== hisS – Histidine--tRNA ligase in Pseudomonas aeruginosa ==

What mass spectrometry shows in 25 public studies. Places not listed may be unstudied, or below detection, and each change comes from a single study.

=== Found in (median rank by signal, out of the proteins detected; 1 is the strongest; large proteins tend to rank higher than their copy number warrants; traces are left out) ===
  cultured cells (Pseudomonas aeruginosa with Pseudomonas phage WCHPA-P1) | #240 of 3400 (1 study)
  cultured cells (Pseudomonas aeruginosa with Pseudomonas phage phiKZ) | #320 of 3000 (2 studies, 270 to 370)
  cultured cells | #410 of 2600 (20 studies, middle half 360 to 470)
  intracellular in epithelial cells (Pseudomonas aeruginosa with Homo sapiens) | #650 of 4200 (1 study)
  pellicle biofilm | #630 of 1800 (1 study)

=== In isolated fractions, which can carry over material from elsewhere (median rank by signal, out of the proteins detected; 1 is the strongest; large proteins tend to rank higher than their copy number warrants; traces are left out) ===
  cultured cells, soluble fraction | #410 of 2200 (1 study)
  cultured cells, membranes | #810 of 3600 (1 study)

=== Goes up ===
  nutrient-replete growth vs 48 h nitrogen starvation [Pseudomonas aeruginosa UCBPP-PA14 cells in MOPS minimal medium]: 1.7x (n=4)

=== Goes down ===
  oxaborole-resistant mutant 7 vs wild type [Pseudomonas aeruginosa cultured in LB medium to early stationary phase]: 1.7x (n=4)
  oxaborole-resistant mutant 11 vs wild type [Pseudomonas aeruginosa cultured in LB medium to early stationary phase]: 1.8x (n=4)

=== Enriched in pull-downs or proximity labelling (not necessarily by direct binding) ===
  heme probe IW39 vs DMSO, cells grown in minimal medium [probe-labelled, biotin-enriched proteins from Pseudomonas aeruginosa PAO1 cells]: 2.2x (n=4)